**Drosophila melanogaster Dmel\CG13850 – GH07286p [Q9VD14]**

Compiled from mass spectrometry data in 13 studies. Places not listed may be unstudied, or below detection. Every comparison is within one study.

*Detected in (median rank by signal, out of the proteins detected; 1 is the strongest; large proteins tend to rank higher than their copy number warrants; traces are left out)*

flight muscle  rank 350 of 2200 (1 study)
head  rank 1400 of 5300 (3 studies, 1200 to 1600)
testis  rank 1600 of 5700 (1 study)
larva  rank 1600 of 5100 (2 studies, 1100 to 2100)
S2R+ cells  rank 1800 of 4200 (1 study)
prepupa  rank 3200 of 6900 (1 study)

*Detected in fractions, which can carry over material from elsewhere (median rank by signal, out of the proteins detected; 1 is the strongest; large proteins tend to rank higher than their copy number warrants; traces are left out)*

L2-4 cells, soluble nuclear extract  rank 1000 of 3800 (1 study)

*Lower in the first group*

salm knockdown vs wild type — indirect flight muscles of adult Drosophila melanogaster — 1.8-fold (n=2)

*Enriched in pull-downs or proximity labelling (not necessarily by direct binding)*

Golgi Mgat2-TurboID vs cytosolic V5-TurboID labeling — NeutrAvidin pull-downs of biotinylated proteins from fat body of Drosophila melanogaster larvae 0 h after wing imaginal disc ablation — 3.2-fold (n=3)
ER BirA*G3-ER vs cytosolic V5-TurboID labeling — NeutrAvidin pull-downs of biotinylated proteins from fat body of Drosophila melanogaster larvae 0 h after wing imaginal disc ablation — 3.1-fold (n=3)
UV crosslinked vs non-crosslinked — oligo-dT polyA+ RNA pull-downs from Drosophila S2 cells — 4.8-fold (n=3)
poly(A:U) vs poly(U) — nucleic acid affinity pull-downs from lysates of Drosophila melanogaster S2 cells — 21000-fold (n=3)

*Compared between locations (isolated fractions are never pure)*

jump muscle vs flight muscle — Drosophila melanogaster — 8.8-fold lower (n=2)